== SAUSA300_1183 (Pyruvate ferredoxin oxidoreductase, beta subunit) in Staphylococcus aureus ==

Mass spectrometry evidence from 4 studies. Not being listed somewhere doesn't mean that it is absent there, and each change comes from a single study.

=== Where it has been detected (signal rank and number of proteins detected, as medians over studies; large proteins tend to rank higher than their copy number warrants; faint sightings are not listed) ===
cultured cells [no. 830 of 1700 (4 studies, 580 to 940)]

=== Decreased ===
cells of Staphylococcus aureus USA300 LAC grown in TSB; 16 h vs 3 h of growth: 1.7× (n=4)
secreted proteins from Staphylococcus aureus USA300 LAC cultures grown in TSB; 16 h vs 3 h of growth: 1.7× (n=4)